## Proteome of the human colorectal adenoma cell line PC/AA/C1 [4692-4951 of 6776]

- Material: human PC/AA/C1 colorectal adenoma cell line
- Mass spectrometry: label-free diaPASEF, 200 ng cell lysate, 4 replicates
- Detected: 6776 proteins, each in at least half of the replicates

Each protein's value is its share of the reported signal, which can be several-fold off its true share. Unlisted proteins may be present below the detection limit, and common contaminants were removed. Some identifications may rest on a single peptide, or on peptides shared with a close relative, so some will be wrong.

rank	gene_name	name	amount (ppm)
4692	DMD	Dystrophin	12
4693	NIPAL2	NIPA-like protein 2	12
4694	IER3IP1	Immediate early response 3-interacting protein 1	12
4695	TAF11	Transcription initiation factor TFIID subunit 11	12
4696	EPHB3	Ephrin type-B receptor 3	12
4697	GBP1	Guanylate-binding protein 1	12
4698	TFPT	TCF3 fusion partner	12
4699	MRFAP1L2	MORF4 family associated protein 1 like 2	12
4700	LAMTOR4	Ragulator complex protein LAMTOR4	12
4701	SIVA1	Apoptosis regulatory protein Siva	12
4702	DDX41	Probable ATP-dependent RNA helicase DDX41	12
4703	PDCD2L	Programmed cell death protein 2-like	12
4704	MAP3K5	Mitogen-activated protein kinase kinase kinase 5	12
4705	SLC19A1	Reduced folate transporter	12
4706	VPS11	Vacuolar protein sorting-associated protein 11 homolog	12
4707	MT-ATP6	ATP synthase F(0) complex subunit a	12
4708	ZNF235	Zinc finger protein 235	12
4709	TBL3	Transducin beta-like protein 3	12
4710	KIF22	Kinesin-like protein KIF22	12
4711	FBXO2	F-box only protein 2	12
4712	GIT2	ARF GTPase-activating protein GIT2	12
4713	FNDC3A	Fibronectin type-III domain-containing protein 3A	12
4714	MANEA	Glycoprotein endo-alpha-1,2-mannosidase	12
4715	MFGE8	Lactadherin	12
4716	DDX47	Probable ATP-dependent RNA helicase DDX47	12
4717	FUT10	GDP-fucose protein O-fucosyltransferase 3	12
4718	GBE1	1,4-alpha-glucan-branching enzyme	12
4719	SCCPDH	Saccharopine dehydrogenase-like oxidoreductase	12
4720	PRKCD	Protein kinase C delta type	11
4721	NEDD9	Enhancer of filamentation 1	11
4722	YIPF5	Protein YIPF5	11
4723	ZFAND1	AN1-type zinc finger protein 1	11
4724	NOS1AP	Carboxyl-terminal PDZ ligand of neuronal nitric oxide synthase protein	11
4725	SDSL	Serine dehydratase-like	11
4726	CEACAM7	Cell adhesion molecule CEACAM7	11
4727	TBC1D10A	TBC1 domain family member 10A	11
4728	TPST2	Protein-tyrosine sulfotransferase 2	11
4729	MCM2	DNA replication licensing factor MCM2	11
4730	CRTC1	CREB-regulated transcription coactivator 1	11
4731	SNTB2	Beta-2-syntrophin	11
4732	PI4KA	Phosphatidylinositol 4-kinase alpha	11
4733	RABEPK	Rab9 effector protein with kelch motifs	11
4734	GRHL2	Grainyhead-like protein 2 homolog	11
4735	SCAF11	Protein SCAF11	11
4736	MAOA	Amine oxidase [flavin-containing] A	11
4737	SRFBP1	Serum response factor-binding protein 1	11
4738	SIRT2	NAD-dependent protein deacetylase sirtuin-2	11
4739	ZMYM2	Zinc finger MYM-type protein 2	11
4740	ZNF655	Zinc finger protein 655	11
4741	SPARC	SPARC	11
4742	ZNF579	Zinc finger protein 579	11
4743	MAP2	Microtubule-associated protein 2	11
4744	ATP6V1C1	V-type proton ATPase subunit C 1	11
4745	PPM1F	Protein phosphatase 1F	11
4746	FAM20B	Glycosaminoglycan xylosylkinase	11
4747	COBLL1	Cordon-bleu protein-like 1	11
4748	PBX2	Pre-B-cell leukemia transcription factor 2	11
4749	CENPK	Centromere protein K	11
4750	SLC37A1	Glucose-6-phosphate exchanger SLC37A1	11
4751	ECPAS	Proteasome adapter and scaffold protein ECM29	11
4752	AFG2A	ATPase family gene 2 protein homolog A	11
4753	DDX46	Probable ATP-dependent RNA helicase DDX46	11
4754	CHMP6	Charged multivesicular body protein 6	11
4755	SNX30	Sorting nexin-30	11
4756	CRACR2A	EF-hand calcium-binding domain-containing protein 4B	11
4757	MVB12B	Multivesicular body subunit 12B	11
4758	TMEM65	Transmembrane protein 65	11
4759	ROBO1	Roundabout homolog 1	11
4760	CDK5	Cyclin-dependent kinase 5	11
4761	CHIC2	Cysteine-rich hydrophobic domain-containing protein 2	11
4762	MYO7B	Unconventional myosin-VIIb	11
4763	AHCYL2	Adenosylhomocysteinase 3	11
4764	BSPRY	B box and SPRY domain-containing protein	11
4765	MRPL20	Large ribosomal subunit protein bL20m	11
4766	TMEM70	Transmembrane protein 70, mitochondrial	11
4767	HK2	Hexokinase-2	11
4768	VPS36	Vacuolar protein-sorting-associated protein 36	11
4769	PRPF39	Pre-mRNA-processing factor 39	11
4770	TRIP12	E3 ubiquitin-protein ligase TRIP12	11
4771	ERAL1	GTPase Era, mitochondrial	11
4772	LBH	Protein LBH	11
4773	HSPA2	Heat shock-related 70 kDa protein 2	11
4774	GBF1	Golgi-specific brefeldin A-resistance guanine nucleotide exchange factor 1	11
4775	CHAF1A	Chromatin assembly factor 1 subunit A	11
4776	TMEM214	Transmembrane protein 214	11
4777	GSK3B	Glycogen synthase kinase-3 beta	11
4778	MSL1	Male-specific lethal 1 homolog	11
4779	RFX5	DNA-binding protein RFX5	11
4780	INTS6	Integrator complex subunit 6	11
4781	MICAL3	[F-actin]-monooxygenase MICAL3	11
4782	SOX6	Transcription factor SOX-6	11
4783	MCF2L	Guanine nucleotide exchange factor DBS	11
4784	CSNK2A2	Casein kinase II subunit alpha'	11
4785	LIAS	Lipoyl synthase, mitochondrial	11
4786	PARP10	Protein mono-ADP-ribosyltransferase PARP10	11
4787	FAM174B	Membrane protein FAM174B	11
4788	ABCD3	ATP-binding cassette sub-family D member 3	11
4789	SPANXB1	Sperm protein associated with the nucleus on the X chromosome B1	11
4790	WWOX	WW domain-containing oxidoreductase	11
4791	PIBF1	Progesterone-induced-blocking factor 1	11
4792	LCN15	Lipocalin-15	11
4793	EXD2	Exonuclease 3'-5' domain-containing protein 2	11
4794	ITGB1BP1	Integrin beta-1-binding protein 1	11
4795	ABHD16A	Phosphatidylserine lipase ABHD16A	11
4796	WRAP53	Telomerase Cajal body protein 1	11
4797	PRR12	Proline-rich protein 12	11
4798	KRI1	Protein KRI1 homolog	11
4799	USP17L3/USP17L5/USP17L15/…	Ubiquitin carboxyl-terminal hydrolase 17-like protein 3	11
4800	MTO1	5-taurinomethyluridine-[tRNA] synthase subunit MTO1, mitochondrial	11
4801	PLA2G4A	Cytosolic phospholipase A2	11
4802	MKI67	Proliferation marker protein Ki-67	11
4803	TDRD3	Tudor domain-containing protein 3	11
4804	DMKN	Dermokine	11
4805	SAMD13	Sterile alpha motif domain-containing protein 13	11
4806	MRPL10	Large ribosomal subunit protein uL10m	11
4807	PJA1	E3 ubiquitin-protein ligase Praja-1	11
4808	COG3	Conserved oligomeric Golgi complex subunit 3	11
4809	ARHGAP6	Rho GTPase-activating protein 6	11
4810	IMP3	U3 small nucleolar ribonucleoprotein protein IMP3	11
4811	CLCN2	Chloride channel protein 2	11
4812	TNFRSF1B	Tumor necrosis factor receptor superfamily member 1B	11
4813	ZNHIT2	Zinc finger HIT domain-containing protein 2	11
4814	CAMSAP3	Calmodulin-regulated spectrin-associated protein 3	11
4815	PPP2R5E	Serine/threonine-protein phosphatase 2A 56 kDa regulatory subunit epsilon isoform	11
4816	SLC20A1	Sodium-dependent phosphate transporter 1	11
4817	TRMT61A	tRNA (adenine(58)-N(1))-methyltransferase catalytic subunit TRMT61A	11
4818	LRRC8D	Volume-regulated anion channel subunit LRRC8D	11
4819	EIF4ENIF1	Eukaryotic translation initiation factor 4E transporter	11
4820	SELENOO	Protein adenylyltransferase SelO, mitochondrial	11
4821	PAXBP1	PAX3- and PAX7-binding protein 1	11
4822	PALLD	Palladin	11
4823	SPAG1	Sperm-associated antigen 1	11
4824	MAN1A2	Mannosyl-oligosaccharide 1,2-alpha-mannosidase IB	11
4825	ZNG1B/ZNG1A	Zinc-regulated GTPase metalloprotein activator 1B	11
4826	ARHGAP32	Rho GTPase-activating protein 32	11
4827	PRUNE2	Protein prune homolog 2	11
4828	CAPN15	Calpain-15	11
4829	SLC6A18	Inactive sodium-dependent neutral amino acid transporter B(0)AT3	11
4830	CLN3	Battenin	11
4831	MGST3	Glutathione S-transferase 3, mitochondrial	11
4832	SPEN	Msx2-interacting protein	11
4833	HELZ	Probable helicase with zinc finger domain	11
4834	CEP164	Centrosomal protein of 164 kDa	11
4835	ANKRD28	Serine/threonine-protein phosphatase 6 regulatory ankyrin repeat subunit A	11
4836	EMC9	ER membrane protein complex subunit 9	11
4837	DYNLT3	Dynein light chain Tctex-type 3	11
4838	AGPAT3	1-acyl-sn-glycerol-3-phosphate acyltransferase gamma	11
4839	TRAPPC8	Trafficking protein particle complex subunit 8	11
4840	TUT7	Terminal uridylyltransferase 7	11
4841	RAB17	Ras-related protein Rab-17	11
4842	FAM234B	Protein FAM234B	11
4843	MINDY2	Ubiquitin carboxyl-terminal hydrolase MINDY-2	11
4844	FAM171A1	Protein FAM171A1	11
4845	GPHN	Gephyrin	11
4846	VCPIP1	Deubiquitinating protein VCPIP1	11
4847	ELOA3D		11
4848	CHTF8	Chromosome transmission fidelity protein 8 homolog	11
4849	EIF2B5	Translation initiation factor eIF2B subunit epsilon	11
4850	HNRNPLL	Heterogeneous nuclear ribonucleoprotein L-like	11
4851	EIF2B2	Translation initiation factor eIF2B subunit beta	11
4852	RABL3	Rab-like protein 3	11
4853	SCRN1	Secernin-1	11
4854	LCLAT1	Lysocardiolipin acyltransferase 1	11
4855	ARFGEF2	Brefeldin A-inhibited guanine nucleotide-exchange protein 2	11
4856	KANK1	KN motif and ankyrin repeat domain-containing protein 1	11
4857	TRIM21	E3 ubiquitin-protein ligase TRIM21	11
4858	THUMPD3	tRNA (guanine(6)-N(2))-methyltransferase THUMP3	11
4859	WDR13	WD repeat-containing protein 13	11
4860	NIFK	MKI67 FHA domain-interacting nucleolar phosphoprotein	11
4861	EHBP1L1	EH domain-binding protein 1-like protein 1	11
4862	GTF3C5	General transcription factor 3C polypeptide 5	11
4863	EXOC1	Exocyst complex component 1	11
4864	KLF4	Krueppel-like factor 4	11
4865	REX1BD	Required for excision 1-B domain-containing protein	11
4866	RCC2	Protein RCC2	11
4867	MPI	Mannose-6-phosphate isomerase	11
4868	SMARCB1	SWI/SNF-related matrix-associated actin-dependent regulator of chromatin subfamily B member 1	11
4869	MAN1A1	Mannosyl-oligosaccharide 1,2-alpha-mannosidase IA	11
4870	SNAPC5	snRNA-activating protein complex subunit 5	11
4871	OAF	Out at first protein homolog	11
4872	CNOT10	CCR4-NOT transcription complex subunit 10	11
4873	PITPNA	Phosphatidylinositol transfer protein alpha isoform	11
4874	STK16	Serine/threonine-protein kinase 16	11
4875	DIP2B	Disco-interacting protein 2 homolog B	11
4876	NDC80	Kinetochore protein NDC80 homolog	11
4877	IDNK	Probable gluconokinase	11
4878	SMC2	Structural maintenance of chromosomes protein 2	11
4879	ARFRP1	ADP-ribosylation factor-related protein 1	11
4880	ZMAT2	Zinc finger matrin-type protein 2	11
4881	MYORG	Myogenesis-regulating glycosidase	11
4882	PLRG1	Pleiotropic regulator 1	11
4883	DOK1	Docking protein 1	11
4884	ARHGAP18	Rho GTPase-activating protein 18	11
4885	QTRT2	Queuine tRNA-ribosyltransferase accessory subunit 2	10
4886	PDPR	Pyruvate dehydrogenase phosphatase regulatory subunit, mitochondrial	10
4887	FKBP8	Peptidyl-prolyl cis-trans isomerase FKBP8	10
4888	RFLNA	Refilin-A	10
4889	AFF1	AF4/FMR2 family member 1	10
4890	FAM241A	Uncharacterized protein FAM241A	10
4891	CRYBG3	Very large A-kinase anchor protein	10
4892	GNG4	Guanine nucleotide-binding protein G(I)/G(S)/G(O) subunit gamma-4	10
4893	ANLN	Anillin	10
4894	AARS2	Alanine--tRNA ligase, mitochondrial	10
4895	COG4	Conserved oligomeric Golgi complex subunit 4	10
4896	CSRP2	Cysteine and glycine-rich protein 2	10
4897	CIT	Citron Rho-interacting kinase	10
4898	SMIM29	Small integral membrane protein 29	10
4899	TRUB1	Pseudouridylate synthase TRUB1	10
4900	RNF146	E3 ubiquitin-protein ligase RNF146	10
4901	FBXO30	F-box only protein 30	10
4902	FSTL3	Follistatin-related protein 3	10
4903	MIER3	Mesoderm induction early response protein 3	10
4904	STX5	Syntaxin-5	10
4905	SELENOI	Ethanolaminephosphotransferase 1	10
4906	COPG2	Coatomer subunit gamma-2	10
4907	RABGEF1	Rab5 GDP/GTP exchange factor	10
4908	BCL11B	B-cell lymphoma/leukemia 11B	10
4909	RAB3GAP2	Rab3 GTPase-activating protein non-catalytic subunit	10
4910	SFXN4	Sideroflexin-4	10
4911	IRS2	Insulin receptor substrate 2	10
4912	SGPL1	Sphingosine-1-phosphate lyase 1	10
4913	ZFP36	mRNA decay activator protein ZFP36	10
4914	ACSS2	Acetyl-coenzyme A synthetase, cytoplasmic	10
4915	SPATA20	Spermatogenesis-associated protein 20	10
4916	COG5	Conserved oligomeric Golgi complex subunit 5	10
4917	CASP6	Caspase-6	10
4918	GPATCH2	G patch domain-containing protein 2	10
4919	RANBP9	Ran-binding protein 9	10
4920	GALK1	Galactokinase	10
4921	CHURC1	Protein Churchill	10
4922	EPB41L5	Band 4.1-like protein 5	10
4923	ATG12	Ubiquitin-like protein ATG12	10
4924	NFKB2	Nuclear factor NF-kappa-B p100 subunit	10
4925	ZNF346	Zinc finger protein 346	10
4926	HAUS8	HAUS augmin-like complex subunit 8	10
4927	TINAGL1	Tubulointerstitial nephritis antigen-like	10
4928	PRSS23	Serine protease 23	10
4929	RPGRIP1L	Protein fantom	10
4930	INTS11	Integrator complex subunit 11	10
4931	FHIP1B	FHF complex subunit HOOK-interacting protein 1B	10
4932	WDR43	WD repeat-containing protein 43	10
4933	PCIF1	mRNA (2'-O-methyladenosine-N(6)-)-methyltransferase	10
4934	HSPB8	Heat shock protein beta-8	10
4935	LIG3	DNA ligase 3	10
4936	CDC40	Pre-mRNA-processing factor 17	10
4937	SMU1	WD40 repeat-containing protein SMU1	10
4938	FRK	Tyrosine-protein kinase FRK	10
4939	DHX38	Pre-mRNA-splicing factor ATP-dependent RNA helicase PRP16	10
4940	PFKM	ATP-dependent 6-phosphofructokinase, muscle type	10
4941	SIX5	Homeobox protein SIX5	10
4942	VPS37A	Vacuolar protein sorting-associated protein 37A	10
4943	FRS2	Fibroblast growth factor receptor substrate 2	10
4944	PHACTR2	Phosphatase and actin regulator 2	10
4945	CRADD	Death domain-containing protein CRADD	10
4946	TTN	Titin	10
4947	SPA17	Sperm surface protein Sp17	10
4948	IGFBP1	Insulin-like growth factor-binding protein 1	10
4949	HARS2	Histidine--tRNA ligase, mitochondrial	10
4950	ELMOD2	ELMO domain-containing protein 2	10
4951	ARHGEF12	Rho guanine nucleotide exchange factor 12	10